Title: Sus scrofa Replication factor C subunit 2 (RFC2) [A0A287BRT6]

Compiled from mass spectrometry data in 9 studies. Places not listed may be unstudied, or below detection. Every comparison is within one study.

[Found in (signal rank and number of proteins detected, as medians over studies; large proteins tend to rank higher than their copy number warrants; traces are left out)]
pancreas; #1100 of 6000 (1 study)
granulosa cells; #910 of 3700 (2 studies, 650 to 1200)
IPEC-J2 cells; #1000 of 2000 (1 study)
pancreatic ductal organoids; #2100 of 8300 (1 study)
IPEC-J2 cells (Sus scrofa with Salmonella enterica); #1400 of 2100 (1 study)
ileum; #2000 of 3300 (1 study)
anterior pituitary cells; #2800 of 6400 (1 study)
peripheral blood mononuclear cells; #1900 of 2800 (1 study)
liver; #2700 of 5600 (1 study)
duodenum; #2400 of 3500 (1 study)